**Sus scrofa XP_003126085.1 (histone H1.0)**

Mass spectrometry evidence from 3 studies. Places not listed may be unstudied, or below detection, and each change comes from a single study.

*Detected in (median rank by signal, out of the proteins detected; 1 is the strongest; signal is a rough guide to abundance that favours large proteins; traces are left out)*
maxillary alveolar bone; rank 87 of 430 (1 study)
mandibular alveolar bone; rank 140 of 400 (1 study)
heart; rank 580 of 900 (1 study)
skeletal muscle (upper arm); rank 810 of 1600 (1 study)
skeletal muscle (thigh); rank 990 of 1700 (1 study)

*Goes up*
satellite cells isolated from skeletal muscle of 3-day-old pigs and expanded in culture; differentiated vs proliferating, DMD: 1.6× (n=4)